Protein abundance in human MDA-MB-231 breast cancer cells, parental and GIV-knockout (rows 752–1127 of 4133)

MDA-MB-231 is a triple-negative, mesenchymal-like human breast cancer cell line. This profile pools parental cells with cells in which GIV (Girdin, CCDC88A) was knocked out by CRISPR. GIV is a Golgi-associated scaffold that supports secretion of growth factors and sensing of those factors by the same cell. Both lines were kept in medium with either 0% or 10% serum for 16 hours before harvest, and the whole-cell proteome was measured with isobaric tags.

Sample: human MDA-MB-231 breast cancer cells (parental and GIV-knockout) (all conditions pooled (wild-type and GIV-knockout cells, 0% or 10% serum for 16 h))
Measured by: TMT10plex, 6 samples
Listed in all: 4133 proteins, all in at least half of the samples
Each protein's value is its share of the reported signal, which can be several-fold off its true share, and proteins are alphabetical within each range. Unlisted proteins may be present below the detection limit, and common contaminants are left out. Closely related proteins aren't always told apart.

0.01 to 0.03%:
ACAD9 Complex I assembly factor ACAD9, mitochondrial
ACOT1 Acyl-coenzyme A thioesterase 1
ADK Adenosine kinase
ADSS2 Adenylosuccinate synthetase isozyme 2
AGK Acylglycerol kinase, mitochondrial
AHCYL1 S-adenosylhomocysteine hydrolase-like protein 1
AHSA1 Activator of 90 kDa heat shock protein ATPase homolog 1
AK1 Adenylate kinase isoenzyme 1
AKR7A2 Aflatoxin B1 aldehyde reductase member 2
ALYREF THO complex subunit 4
ANLN Anillin
ANXA7 Annexin A7
AP1G1 AP-1 complex subunit gamma-1
AP2M1 AP-2 complex subunit mu
AP3B1 AP-3 complex subunit beta-1
ARHGDIB Rho GDP-dissociation inhibitor 2
ARHGEF2 Rho guanine nucleotide exchange factor 2
ARPC5 Actin-related protein 2/3 complex subunit 5
ASS1 Argininosuccinate synthase
ATP1B3 Sodium/potassium-transporting ATPase subunit beta-3
ATXN10 Ataxin-10
ATXN2L Ataxin-2-like protein
B2M Beta-2-microglobulin
BAZ1B Tyrosine-protein kinase BAZ1B
BCAT2 Branched-chain-amino-acid aminotransferase, mitochondrial
BLVRA Biliverdin reductase A
BOP1 Ribosome biogenesis protein BOP1
BTF3 Transcription factor BTF3
BUB3 Mitotic checkpoint protein BUB3
CAPNS1 Calpain small subunit 1
CAPZA1 F-actin-capping protein subunit alpha-1
CAVIN2 Caveolae-associated protein 2
CBR1 Carbonyl reductase [NADPH] 1
CCAR1 Cell division cycle and apoptosis regulator protein 1
CCDC6 Coiled-coil domain-containing protein 6
CCN2 CCN family member 2
CD151 Tetraspanin
CD2AP CD2-associated protein
CD59 CD59 glycoprotein
CDC42 Cell division control protein 42 homolog
CDC73 Parafibromin
CDCP1 CUB domain-containing protein 1
CDK11B Cyclin-dependent kinase 11B
CELF1 CUGBP Elav-like family member 1
CEP170 Centrosomal protein of 170 kDa
CHAMP1 Chromosome alignment-maintaining phosphoprotein 1
CHCHD2 Coiled-coil-helix-coiled-coil-helix domain-containing protein 2
CHD4 DNA helicase
CHERP Calcium homeostasis endoplasmic reticulum protein
CHORDC1 Cysteine and histidine-rich domain-containing protein 1
CLIC4 Chloride intracellular channel protein 4
CLPX ATP-dependent clpX-like chaperone, mitochondrial
CMPK1 UMP-CMP kinase
CNDP2 Cytosolic non-specific dipeptidase
COMT Catechol O-methyltransferase
COPS2 COP9 signalosome complex subunit 2
CORO1B Coronin-1B
COX4I1 Cytochrome c oxidase subunit 4 isoform 1, mitochondrial
CSNK2A1 Casein kinase II subunit alpha
CSNK2A2 Casein kinase II subunit alpha'
CSNK2B Casein kinase II subunit beta
CSTF2 Cleavage stimulation factor subunit 2
CSTF3 Cleavage stimulation factor subunit 3
CTPS1 CTP synthase
CUL4B Cullin-4B
CYB5R1 NADH-cytochrome b5 reductase 1
DAG1 Dystroglycan 1
DARS2 Aspartate--tRNA ligase, mitochondrial
DAZAP1 DAZ-associated protein 1
DBN1 Drebrin
DBT Lipoamide acyltransferase component of branched-chain alpha-keto acid dehydrogenase complex, mitochondrial
DCTN1 Dynactin subunit 1
DDX19A ATP-dependent RNA helicase DDX19A
DDX39A ATP-dependent RNA helicase DDX39A
DDX39B Spliceosome RNA helicase DDX39B
DDX42 ATP-dependent RNA helicase DDX42
DHRS4 Dehydrogenase/reductase SDR family member 4
DIDO1 Death-inducer obliterator 1
DIS3 Exosome complex exonuclease RRP44
DNAJA2 DnaJ homolog subfamily A member 2
DNAJC11 DnaJ homolog subfamily C member 11
DNAJC7 DnaJ homolog subfamily C member 7
DNAJC9 DnaJ homolog subfamily C member 9
DNM2 Dynamin-2
DNTTIP2 Deoxynucleotidyltransferase terminal-interacting protein 2
DSG2 Desmoglein-2
DSTN Destrin
DYNC1I2 Cytoplasmic dynein 1 intermediate chain 2
ECE1 Endothelin-converting enzyme 1
ECI2 Enoyl-CoA delta isomerase 2 mitochondrial
EDIL3 EGF-like repeat and discoidin I-like domain-containing protein 3
EHD4 EH domain-containing protein 4
EIF2A Eukaryotic translation initiation factor 2A
EIF2AK2 Interferon-induced, double-stranded RNA-activated protein kinase
EIF3I Eukaryotic translation initiation factor 3 subunit I
EIF4A2 Eukaryotic initiation factor 4A-II
EIF4H Eukaryotic translation initiation factor 4H
EIF5A Eukaryotic translation initiation factor 5A-1
EMC1 ER membrane protein complex subunit 1
ENO2 Gamma-enolase
ERAP1 Endoplasmic reticulum aminopeptidase 1
ERLIN2 Erlin-2
ESYT2 Extended synaptotagmin-2
EXOSC10 Exosome complex component 10
F3 Tissue factor
FABP5 Fatty acid-binding protein 5
FAM210A Protein FAM210A
FARSA Phenylalanine--tRNA ligase
FARSB Phenylalanine--tRNA ligase beta subunit
FDXR NADPH:adrenodoxin oxidoreductase, mitochondrial
FKBP10 Peptidyl-prolyl cis-trans isomerase FKBP10
FKBP2 Peptidyl-prolyl cis-trans isomerase FKBP2
FKBP8 Peptidyl-prolyl cis-trans isomerase FKBP8
FLII Protein flightless-1 homolog
FLOT1 Flotillin-1
FTSJ3 pre-rRNA 2'-O-ribose RNA methyltransferase FTSJ3
FUBP1 Far upstream element-binding protein 1
GALNT2 Polypeptide N-acetylgalactosaminyltransferase 2
GATAD2A Transcriptional repressor p66-alpha
GBA1 Lysosomal acid glucosylceramidase
GET3 ATPase GET3
GFM1 Elongation factor G, mitochondrial
GFPT1 Glutamine--fructose-6-phosphate aminotransferase [isomerizing] 1
GLS Glutaminase kidney isoform, mitochondrial
GNB1 Guanine nucleotide-binding protein G(I)/G(S)/G(T) subunit beta-1
GNS N-acetylglucosamine-6-sulfatase
GOLM1 Golgi membrane protein 1
GRHPR Glyoxylate reductase/hydroxypyruvate reductase
GSS Glutathione synthetase
GSTM3 Glutathione S-transferase Mu 3
GSTP1 Glutathione S-transferase P
H1-10 Histone H1.10
H3BNC9 40S ribosomal protein S17
HARS1 Histidine--tRNA ligase cytoplasmic
HCCS Holocytochrome c-type synthase
HDGFL2 Hepatoma-derived growth factor-related protein 2
HGS Hepatocyte growth factor-regulated tyrosine kinase substrate
HIBCH 3-hydroxyisobutyryl-CoA hydrolase, mitochondrial
HMGB3 High mobility group protein B3
HMGN3 High mobility group nucleosome-binding domain-containing protein 3
HSPA4L Heat shock 70 kDa protein 4L
HTRA2 Serine protease HTRA2 mitochondrial
ICAM1 Intercellular adhesion molecule 1
IGF2BP2 Insulin-like growth factor 2 mRNA-binding protein 2
IKBIP Inhibitor of nuclear factor kappa-B kinase-interacting protein
IPO7 Importin-7
ISG15 Ubiquitin-like protein ISG15
ITGAV Integrin alpha-V
IVD Butyryl-CoA dehydrogenase
JUP Junction plakoglobin
KDM1A Lysine-specific histone demethylase 1A
KHDRBS3 KH domain-containing, RNA-binding, signal transduction-associated protein 3
KRI1 Protein KRI1 homolog
LAMP1 Lysosome-associated membrane glycoprotein 1
LARP1 La-related protein 1
LBR Delta(14)-sterol reductase LBR
LMAN1 Protein ERGIC-53
LNPEP Leucyl-cystinyl aminopeptidase
LOXL2 Lysyl oxidase homolog 2
LRRC47 Leucine-rich repeat-containing protein 47
LRRFIP1 Leucine-rich repeat flightless-interacting protein 1
LUC7L2 Putative RNA-binding protein Luc7-like 2
MAGOH Protein mago nashi homolog
MAP2K2 Dual specificity mitogen-activated protein kinase kinase 2
MCAM Cell surface glycoprotein MUC18
MCCC2 Methylcrotonoyl-CoA carboxylase beta chain mitochondrial
MCM2 DNA replication licensing factor MCM2
MECP2 Methyl-CpG-binding protein 2
MESD LRP chaperone MESD
MFAP1 Microfibrillar-associated protein 1
MIA3 Transport and Golgi organization protein 1 homolog
MLEC Malectin
MOGS Mannosyl-oligosaccharide glucosidase
MRPL1 Large ribosomal subunit protein uL1m
MRPL15 Large ribosomal subunit protein uL15m
MRPL19 Large ribosomal subunit protein bL19m
MRPL37 Large ribosomal subunit protein mL37
MRPL9 Large ribosomal subunit protein bL9m
MRPS23 Small ribosomal subunit protein mS23
MRPS31 Small ribosomal subunit protein mS31
MRPS5 Small ribosomal subunit protein uS5m
MSH6 DNA mismatch repair protein Msh6
MTCH2 Mitochondrial carrier homolog 2
MTREX Exosome RNA helicase MTR4
MYL12A Myosin regulatory light chain 12A
NAA15 N-alpha-acetyltransferase 15 NatA auxiliary subunit
NACA Nascent polypeptide-associated complex subunit alpha, muscle-specific form
NAPG Gamma-soluble NSF attachment protein
NARS1 Asparagine--tRNA ligase, cytoplasmic
NCAPD2 Condensin complex subunit 1
NCAPH Condensin complex subunit 2
NCLN BOS complex subunit NCLN
NDUFA10 NADH dehydrogenase [ubiquinone] 1 alpha subcomplex subunit 10 mitochondrial
NDUFA9 NADH dehydrogenase [ubiquinone] 1 alpha subcomplex subunit 9, mitochondrial
NDUFAF2 NADH dehydrogenase [ubiquinone] 1 alpha subcomplex assembly factor 2
NDUFS2 NADH dehydrogenase [ubiquinone] iron-sulfur protein 2, mitochondrial
NENF Neudesin
NES Nestin
NHERF1 Na(+)/H(+) exchange regulatory cofactor NHE-RF1
NHERF2 Na(+)/H(+) exchange regulatory cofactor NHE-RF2
NKRF NF-kappa-B-repressing factor
NPLOC4 Nuclear protein localization protein 4 homolog
NQO1 NAD(P)H dehydrogenase [quinone] 1
NSA2 Ribosome biogenesis protein NSA2 homolog
NSFL1C NSFL1 cofactor p47
NUCKS1 Nuclear ubiquitous casein and cyclin-dependent kinase substrate 1
NUDT21 Cleavage and polyadenylation specificity factor subunit 5
NUFIP2 FMR1-interacting protein NUFIP2
NUP133 Nuclear pore complex protein Nup133
NUP155 Nuclear pore complex protein Nup155
NUP210 Nuclear pore membrane glycoprotein 210
NUP214 Nuclear pore complex protein Nup214
NUP35 Nucleoporin NUP35
NUP54 Nucleoporin p54
OXCT1 Succinyl-CoA:3-ketoacid coenzyme A transferase 1, mitochondrial
P3H1 Prolyl 3-hydroxylase 1
PACSIN2 Protein kinase C and casein kinase substrate in neurons protein 2
PAK2 Serine/threonine-protein kinase PAK 2
PALLD Palladin
PBDC1 Protein PBDC1
PDCD11 Protein RRP5 homolog
PDLIM7 PDZ and LIM domain protein 7
PES1 Pescadillo homolog
PFAS Phosphoribosylformylglycinamidine synthase
PGAM5 Serine/threonine-protein phosphatase PGAM5, mitochondrial
PHGDH D-3-phosphoglycerate dehydrogenase
PICALM Phosphatidylinositol-binding clathrin assembly protein
PLAA Phospholipase A-2-activating protein
PLRG1 Pleiotropic regulator 1
PMPCA Mitochondrial-processing peptidase subunit alpha
PNO1 RNA-binding protein PNO1
PODXL Podocalyxin
POLR1G DNA-directed RNA polymerase I subunit RPA34
POLR2E DNA-directed RNA polymerases I, II, and III subunit RPABC1
PPA2 Inorganic pyrophosphatase 2, mitochondrial
PPID Peptidyl-prolyl cis-trans isomerase D
PPIH Peptidyl-prolyl cis-trans isomerase
PPM1G Protein phosphatase 1G
PPME1 Protein phosphatase methylesterase 1
PPP3CA Protein phosphatase 3 catalytic subunit alpha
PRDX5 Peroxiredoxin-5, mitochondrial
PRMT5 Protein arginine N-methyltransferase 5
PRP4K Serine/threonine-protein kinase PRP4 homolog
PRPF31 U4/U6 small nuclear ribonucleoprotein Prp31
PRPF4 U4/U6 small nuclear ribonucleoprotein Prp4
PRRC2C Protein PRRC2C
PRXL2A Peroxiredoxin-like 2A
PSMA2 Proteasome subunit alpha type
PSMA5 Proteasome subunit alpha type-5
PSMB1 Proteasome subunit beta type-1
PSMB3 Proteasome subunit beta type-3
PSMB5 Proteasome subunit beta type-5
PSMB6 Proteasome subunit beta type-6
PTCD3 Small ribosomal subunit protein mS39
PUM3 Pumilio homolog 3
PURA Transcriptional activator protein Pur-alpha
RAB11B Ras-related protein Rab-11B
RAB11FIP5 Rab11 family-interacting protein 5
RAB1A Ras-related protein Rab-1A
RAE1 mRNA export factor RAE1
RAVER1 Ribonucleoprotein PTB-binding 1
RBM10 RNA-binding protein 10
RBM12 RNA-binding protein 12
RBM25 RNA-binding protein 25
RBM26 RNA-binding protein 26
RBM39 RNA-binding protein 39
RBM4 RNA-binding protein 4
RBM8A RNA-binding protein 8A
RBMXL1 RNA binding motif protein, X-linked-like-1
RCC2 Protein RCC2
RCN2 Reticulocalbin-2
RCN3 Reticulocalbin-3
REEP5 Receptor expression-enhancing protein 5
RFC4 Replication factor C subunit 4
RHEB GTP-binding protein Rheb
RHOG Rho-related GTP-binding protein RhoG
RNPEP Aminopeptidase B
RNPS1 RNA-binding protein with serine-rich domain 1
RO60 RNA-binding protein RO60
RPL10A Large ribosomal subunit protein uL1
RPL19 Ribosomal protein L19
RPL29 Large ribosomal subunit protein eL29
RPL35 Large ribosomal subunit protein uL29
RPN2 Dolichyl-diphosphooligosaccharide--protein glycosyltransferase subunit 2
RPS21 40S ribosomal protein S21
RPS23 Small ribosomal subunit protein uS12
RPS25 Small ribosomal subunit protein eS25
RPS26 Small ribosomal subunit protein eS26
RPS5 40S ribosomal protein S5
RRP9 U3 small nucleolar RNA-interacting protein 2
RRS1 Ribosome biogenesis regulatory protein homolog
SAFB2 Scaffold attachment factor B2
SAMM50 Sorting and assembly machinery component 50 homolog
SARS2 Seryl-tRNA synthetase
SART3 Spliceosome associated factor 3, U4/U6 recycling protein
SCFD1 Sec1 family domain-containing protein 1
SCO1 Protein SCO1 homolog mitochondrial
SCRIB Protein scribble homolog
SEC22B Vesicle-trafficking protein SEC22b
SEC31A Protein transport protein Sec31A
SEPTIN7 Septin
SERPINB1 Leukocyte elastase inhibitor
SERPINB6 Serpin B6
SERPINB9 Serpin B9
SF1 Splicing factor 1
SF3A2 Splicing factor 3A subunit 2
SF3B4 Splicing factor 3B subunit 4
SH3GLB1 Endophilin-B1
SH3KBP1 SH3 domain-containing kinase-binding protein 1
SLC25A1 Tricarboxylate transport protein, mitochondrial
SLC25A3 Solute carrier family 25 member 3
SLC25A6 ADP/ATP translocase 3
SMARCA4 Transcription activator BRG1
SMARCC1 SWI/SNF complex subunit SMARCC1
SMARCC2 SWI/SNF complex subunit SMARCC2
SMCHD1 Structural maintenance of chromosomes flexible hinge domain-containing protein 1
SMS Spermine synthase
SNRNP40 U5 small nuclear ribonucleoprotein 40 kDa protein
SNRPA1 U2 small nuclear ribonucleoprotein A'
SORD Sorbitol dehydrogenase
SRGN Serglycin
SRM Spermidine synthase
SRP68 Signal recognition particle subunit SRP68
SRRM1 Serine/arginine repetitive matrix protein 1
SRSF10 Serine/arginine-rich splicing factor 10
SRSF11 Serine/arginine-rich splicing factor 11
SRSF4 Serine/arginine-rich splicing factor 4
SRSF5 Serine/arginine-rich splicing factor 5
STAT3 Signal transducer and activator of transcription
STAU1 Double-stranded RNA-binding protein Staufen homolog 1
STXBP3 Syntaxin-binding protein 3
SUCLA2 Succinate--CoA ligase
SUGT1 Protein SGT1 homolog
TAF15 TATA-binding protein-associated factor 2N
TCEA1 Transcription elongation factor A protein 1
TECR Very-long-chain enoyl-CoA reductase
THBS1 Thrombospondin-1
TIAL1 Nucleolysin TIAR
TIMM50 Mitochondrial import inner membrane translocase subunit TIM50
TJP1 Tight junction protein 1
TMED7 Transmembrane emp24 domain-containing protein 7
TMED9 Transmembrane emp24 domain-containing protein 9
TMX1 Thioredoxin-related transmembrane protein 1
TOMM34 Mitochondrial import receptor subunit TOM34
TOP2B DNA topoisomerase 2-beta
TP53 Cellular tumor antigen p53
TPM3 Tropomyosin alpha-3 chain
TPP2 Tripeptidyl-peptidase 2
TRIM25 E3 ubiquitin/ISG15 ligase TRIM25
TSG101 Tumor susceptibility gene 101 protein
TXLNA Alpha-taxilin
U2SURP U2 snRNP-associated SURP motif-containing protein
UBE2M NEDD8-conjugating enzyme Ubc12
UBE2N Ubiquitin-conjugating enzyme E2 N
UGDH UDP-glucose 6-dehydrogenase
USO1 General vesicular transport factor p115
USP14 Ubiquitin carboxyl-terminal hydrolase 14
USP7 Ubiquitin carboxyl-terminal hydrolase 7
USP9X Ubiquitin carboxyl-terminal hydrolase 9X
UTRN Utrophin
VAPB Vesicle-associated membrane protein-associated protein B/C
VAT1 Synaptic vesicle membrane protein VAT-1 homolog
VPS26A Vacuolar protein sorting-associated protein 26A
VPS29 Vacuolar protein sorting-associated protein 29
VPS35 Vacuolar protein sorting-associated protein 35
WDR36 WD repeat-containing protein 36
WDR43 WD repeat-containing protein 43
WDR5 WD repeat-containing protein 5
XPO1 Exportin-1
YME1L1 ATP-dependent zinc metalloprotease YME1L1
YWHAB 14-3-3 protein beta/alpha
ZC3HAV1 Zinc finger CCCH-type antiviral protein 1
ZFR Zinc finger RNA-binding protein
ZMPSTE24 CAAX prenyl protease 1 homolog
ZNF185 Zinc finger protein 185
ZYX Zyxin